Title: Os10g0457500, Inosine triphosphate pyrophosphatase, Oryza sativa

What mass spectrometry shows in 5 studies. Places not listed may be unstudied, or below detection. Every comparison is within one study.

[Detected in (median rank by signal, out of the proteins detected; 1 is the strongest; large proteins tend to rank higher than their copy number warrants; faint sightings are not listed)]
  cultured cells; no. 850 of 1900 (1 study)
  seedling; no. 1900 of 4200 (1 study)
  seed; no. 2800 of 6000 (1 study)
  leaf; no. 3400 of 7500 (3 studies, 1700 to 3900)